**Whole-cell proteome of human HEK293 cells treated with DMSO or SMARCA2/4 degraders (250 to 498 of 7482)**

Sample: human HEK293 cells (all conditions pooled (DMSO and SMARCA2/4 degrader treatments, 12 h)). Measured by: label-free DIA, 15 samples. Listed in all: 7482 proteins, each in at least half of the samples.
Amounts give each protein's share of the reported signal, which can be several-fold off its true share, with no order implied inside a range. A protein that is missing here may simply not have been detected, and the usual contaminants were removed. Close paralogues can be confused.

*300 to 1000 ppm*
ACAA2, 3-ketoacyl-CoA thiolase, mitochondrial
ACADM, Medium-chain specific acyl-CoA dehydrogenase, mitochondrial
ACAT1, Acetyl-CoA acetyltransferase, mitochondrial
ACSL3, Fatty acid CoA ligase Acsl3
AGK, Acylglycerol kinase, mitochondrial
AHNAK, Neuroblast differentiation-associated protein AHNAK
AIFM1, Apoptosis-inducing factor 1, mitochondrial
AK2, Adenylate kinase 2, mitochondrial
AK3, GTP:AMP phosphotransferase AK3, mitochondrial
APMAP, Adipocyte plasma membrane-associated protein
ARF5, ADP-ribosylation factor 5
ATAD3A, ATPase family AAA domain-containing protein 3A
ATP1B1, Sodium/potassium-transporting ATPase subunit beta-1
ATP1B3, Sodium/potassium-transporting ATPase subunit beta-3
ATP5F1D, ATP synthase F(1) complex subunit delta, mitochondrial
ATP5F1E/ATP5F1EP2, ATP synthase F(1) complex subunit epsilon, mitochondrial
ATP5ME, ATP synthase F(0) complex subunit e, mitochondrial
ATP5PB, ATP synthase peripheral stalk subunit b, mitochondrial
ATP5PD, ATP synthase peripheral stalk subunit d, mitochondrial
BASP1, Brain acid soluble protein 1
C1QBP, Complement component 1 Q subcomponent-binding protein, mitochondrial
CAP1, Adenylyl cyclase-associated protein 1
CBX3, Chromobox protein homolog 3
CCT2, T-complex protein 1 subunit beta
CCT3, T-complex protein 1 subunit gamma
CCT4, T-complex protein 1 subunit delta
CCT5, T-complex protein 1 subunit epsilon
CCT6A, T-complex protein 1 subunit zeta
CCT7, T-complex protein 1 subunit eta
CCT8, T-complex protein 1 subunit theta
CDC42, Cell division control protein 42 homolog
CHCHD3, MICOS complex subunit MIC19
CKAP4, Cytoskeleton-associated protein 4
CKB, Creatine kinase B-type
CLIC1, Chloride intracellular channel protein 1
CLTA, Clathrin light chain A
CNP, 2',3'-cyclic-nucleotide 3'-phosphodiesterase
CNPY2, Protein canopy homolog 2
COX5A, Cytochrome c oxidase subunit 5A, mitochondrial
COX6B1, Cytochrome c oxidase subunit 6B1
COX6C, Cytochrome c oxidase subunit 6C
CPNE3, Copine-3
CTNNA1, Catenin alpha-1
CTTN, Src substrate cortactin
DAD1, Dolichyl-diphosphooligosaccharide--protein glycosyltransferase subunit DAD1
DAZAP1, DAZ-associated protein 1
DDX1, ATP-dependent RNA helicase DDX1
DEK, Protein DEK
DLAT, Dihydrolipoyllysine-residue acetyltransferase component of pyruvate dehydrogenase complex, mitochondrial
DNAJB11, DnaJ homolog subfamily B member 11
EBP, 3-beta-hydroxysteroid-Delta(8),Delta(7)-isomerase
ECHS1, Enoyl-CoA hydratase, mitochondrial
EEF1D, Elongation factor 1-delta
EIF2S1, Eukaryotic translation initiation factor 2 subunit 1
EIF3G, Eukaryotic translation initiation factor 3 subunit G
EIF4A3, Eukaryotic initiation factor 4A-III
EIF4B, Eukaryotic translation initiation factor 4B
EIF4G1, Eukaryotic translation initiation factor 4 gamma 1
EIF4H, Eukaryotic translation initiation factor 4H
EMC1, ER membrane protein complex subunit 1
EMD, Emerin
EPHX1, Epoxide hydrolase 1
ERH, Enhancer of rudimentary homolog
ERP29, Endoplasmic reticulum resident protein 29
ESYT1, Extended synaptotagmin-1
ETFB, Electron transfer flavoprotein subunit beta
EZR, Ezrin
FASN, Fatty acid synthase
FBL, rRNA 2'-O-methyltransferase fibrillarin
FLOT1, Flotillin-1
FLOT2, Flotillin-2
FUBP1, Far upstream element-binding protein 1
FUBP3, Far upstream element-binding protein 3
FXR2, RNA-binding protein FXR2
G3BP1, Ras GTPase-activating protein-binding protein 1
GATD3, Glutamine amidotransferase-like class 1 domain-containing protein 3, mitochondrial
GLO1, Lactoylglutathione lyase
GLUD1, Glutamate dehydrogenase 1, mitochondrial
GPI, Glucose-6-phosphate isomerase
GRPEL1, GrpE protein homolog 1, mitochondrial
GRSF1, G-rich sequence factor 1
H3-3A, Histone H3.3
HACD3, Very-long-chain (3R)-3-hydroxyacyl-CoA dehydratase 3
HADHA, Trifunctional enzyme subunit alpha, mitochondrial
HEXB, Beta-hexosaminidase subunit beta
HIC2, Hypermethylated in cancer 2 protein
HK1, Hexokinase-1
HLA-C, HLA class I histocompatibility antigen, C alpha chain
HM13, Signal peptide peptidase
HNRNPAB, Heterogeneous nuclear ribonucleoprotein A/B
HNRNPH3, Heterogeneous nuclear ribonucleoprotein H3
HNRNPL, Heterogeneous nuclear ribonucleoprotein L
HSD17B12, Very-long-chain 3-oxoacyl-CoA reductase
HSD17B4, Peroxisomal multifunctional enzyme type 2
HYOU1, Hypoxia up-regulated protein 1
IDH3A, Isocitrate dehydrogenase [NAD] subunit alpha, mitochondrial
IDH3B, Isocitrate dehydrogenase [NAD] subunit beta, mitochondrial
IMMT, MICOS complex subunit MIC60
IQGAP1, Ras GTPase-activating-like protein IQGAP1
ITGB1, Integrin beta-1
KHSRP, Far upstream element-binding protein 2
LAMP1, Lysosome-associated membrane glycoprotein 1
LAMP2, Lysosome-associated membrane glycoprotein 2
LMAN1, Protein ERGIC-53
LMNB2, Lamin-B2
LYN, Tyrosine-protein kinase Lyn
MAGOH/MAGOHB, Protein mago nashi homolog
MARCKSL1, MARCKS-related protein
MATR3, Matrin-3
ME2, NAD-dependent malic enzyme, mitochondrial
MGST2, Microsomal glutathione S-transferase 2
MKI67, Proliferation marker protein Ki-67
MRPL12, Large ribosomal subunit protein bL12m
MRPL45, Large ribosomal subunit protein mL45
MTCH2, Mitochondrial carrier homolog 2
MYBBP1A, Myb-binding protein 1A
MYDGF, Myeloid-derived growth factor
MYL12B/MYL12A, Myosin regulatory light chain 12B
NACA, Nascent polypeptide-associated complex subunit alpha, muscle-specific form
NDUFA4, Cytochrome c oxidase subunit NDUFA4
NDUFB11, NADH dehydrogenase [ubiquinone] 1 beta subcomplex subunit 11, mitochondrial
NDUFC2, NADH dehydrogenase [ubiquinone] 1 subunit C2
NDUFS3, NADH dehydrogenase [ubiquinone] iron-sulfur protein 3, mitochondrial
NDUFV2, NADH dehydrogenase [ubiquinone] flavoprotein 2, mitochondrial
NME2, Nucleoside diphosphate kinase B
NSDHL, Sterol-4-alpha-carboxylate 3-dehydrogenase, decarboxylating
NUP93, Nuclear pore complex protein Nup93
PABPC4, Polyadenylate-binding protein 4
PAFAH1B1, Platelet-activating factor acetylhydrolase IB subunit beta
PARK7, Parkinson disease protein 7
PCBP2, Poly(rC)-binding protein 2
PCNA, Proliferating cell nuclear antigen
PCYOX1, Prenylcysteine oxidase 1
PDHA1, Pyruvate dehydrogenase E1 component subunit alpha, somatic form, mitochondrial
PDHB, Pyruvate dehydrogenase E1 component subunit beta, mitochondrial
PDLIM1, PDZ and LIM domain protein 1
PGAM1, Phosphoglycerate mutase 1
PGAM5, Serine/threonine-protein phosphatase PGAM5, mitochondrial
PGD, 6-phosphogluconate dehydrogenase, decarboxylating
PGK1, Phosphoglycerate kinase 1
PLCH1, 1-phosphatidylinositol 4,5-bisphosphate phosphodiesterase eta-1
PLD3, 5'-3' exonuclease PLD3
PLEC, Plectin
PMPCB, Mitochondrial-processing peptidase subunit beta
POR, NADPH--cytochrome P450 reductase
PPP2R1A, Serine/threonine-protein phosphatase 2A 65 kDa regulatory subunit A alpha isoform
PRDX2, Peroxiredoxin-2
PRDX4, Peroxiredoxin-4
PRDX6, Peroxiredoxin-6
PSMA1, Proteasome subunit alpha type-1
PTBP2, Polypyrimidine tract-binding protein 2
RAB1B, Ras-related protein Rab-1B
RAB35, Ras-related protein Rab-35
RAB6A, Ras-related protein Rab-6A
RAB7A, Ras-related protein Rab-7a
RAB8A, Ras-related protein Rab-8A
RAC1, Ras-related C3 botulinum toxin substrate 1
RANBP1, Ran-specific GTPase-activating protein
RBBP7, Histone-binding protein RBBP7
RBM14, RNA-binding protein 14
RBM39, RNA-binding protein 39
RCN1, Reticulocalbin-1
RHOA, Transforming protein RhoA
RNPS1, RNA-binding protein with serine-rich domain 1
RPL21, Large ribosomal subunit protein eL21
RPL24, Large ribosomal subunit protein eL24
RPL3, Large ribosomal subunit protein uL3
RPL32, Large ribosomal subunit protein eL32
RPL36A, Large ribosomal subunit protein eL42
RPL9, Large ribosomal subunit protein uL6
RPLP2, Large ribosomal subunit protein P2
RPN2, Dolichyl-diphosphooligosaccharide--protein glycosyltransferase subunit 2
RPS12, Small ribosomal subunit protein eS12
RPS15, Small ribosomal subunit protein uS19
RPS24, Small ribosomal subunit protein eS24
RTN3, Reticulon-3
RUVBL1, RuvB-like 1
RUVBL2, RuvB-like 2
SAFB2, Scaffold attachment factor B2
SAP18, Histone deacetylase complex subunit SAP18
SCO1, Protein SCO1 homolog, mitochondrial
SCP2, Sterol carrier protein 2
SDHA, Succinate dehydrogenase [ubiquinone] flavoprotein subunit, mitochondrial
SEC22B, Vesicle-trafficking protein SEC22b
SEC61A1, Protein transport protein Sec61 subunit alpha isoform 1
SERPINH1, Serpin H1
SET, Protein SET
SF3B1, Splicing factor 3B subunit 1
SF3B2, Splicing factor 3B subunit 2
SF3B3, Splicing factor 3B subunit 3
SFXN1, Sideroflexin-1
SLC25A1, Tricarboxylate transport protein, mitochondrial
SLC25A11, Mitochondrial 2-oxoglutarate/malate carrier protein
SLC25A24, Mitochondrial adenyl nucleotide antiporter SLC25A24
SLIRP, SRA stem-loop-interacting RNA-binding protein, mitochondrial
SND1, Staphylococcal nuclease domain-containing protein 1
SNRPA, U1 small nuclear ribonucleoprotein A
SNRPB, Small nuclear ribonucleoprotein-associated proteins B and B'
SNRPD1, Small nuclear ribonucleoprotein Sm D1
SNRPGP15/SNRPG, Putative small nuclear ribonucleoprotein G-like protein 15
SOD1, Superoxide dismutase [Cu-Zn]
SOD2, Superoxide dismutase [Mn], mitochondrial
SPCS3, Signal peptidase complex subunit 3
SRI, Sorcin
SRRM2, Serine/arginine repetitive matrix protein 2
SRSF6, Serine/arginine-rich splicing factor 6
SRSF9, Serine/arginine-rich splicing factor 9
SSR1, Translocon-associated protein subunit alpha
SSR4, Translocon-associated protein subunit delta
ST13, Hsc70-interacting protein
STIP1, Stress-induced-phosphoprotein 1
STT3A, Dolichyl-diphosphooligosaccharide--protein glycosyltransferase subunit STT3A
STX7, Syntaxin-7
SUB1, Activated RNA polymerase II transcriptional coactivator p15
SUCLG1, Succinate--CoA ligase [ADP/GDP-forming] subunit alpha, mitochondrial
SURF4, Surfeit locus protein 4
SYNCRIP, Heterogeneous nuclear ribonucleoprotein Q
TCP1, T-complex protein 1 subunit alpha
TFAM, Transcription factor A, mitochondrial
TFRC, Transferrin receptor protein 1
THRAP3, Thyroid hormone receptor-associated protein 3
TIMM50, Mitochondrial import inner membrane translocase subunit TIM50
TMEM205, Transmembrane protein 205
TMEM33, Transmembrane protein 33
TMX1, Thioredoxin-related transmembrane protein 1
TMX3, Protein disulfide-isomerase TMX3
TOMM40, Mitochondrial import receptor subunit TOM40 homolog
TOP1, DNA topoisomerase 1
TOR1AIP1, Torsin-1A-interacting protein 1
TPM3, Tropomyosin alpha-3 chain
TRIM28, Transcription intermediary factor 1-beta
TSPAN3, Tetraspanin-3
TUBB2B, Tubulin beta-2B chain
TXN, Thioredoxin
U2AF2, Splicing factor U2AF 65 kDa subunit
UBA1, Ubiquitin-like modifier-activating enzyme 1
UCHL1, Ubiquitin carboxyl-terminal hydrolase isozyme L1
UQCRC1, Cytochrome b-c1 complex subunit 1, mitochondrial
UQCRC2, Cytochrome b-c1 complex subunit 2, mitochondrial
UQCRFS1, Cytochrome b-c1 complex subunit Rieske, mitochondrial
VAPA, Vesicle-associated membrane protein-associated protein A
VAT1, Synaptic vesicle membrane protein VAT-1 homolog
VDAC3, Non-selective voltage-gated ion channel VDAC3
XRCC5, X-ray repair cross-complementing protein 5
XRCC6, X-ray repair cross-complementing protein 6
YWHAB, 14-3-3 protein beta/alpha
YWHAG, 14-3-3 protein gamma
YWHAQ, 14-3-3 protein theta
ZMPSTE24, CAAX prenyl protease 1 homolog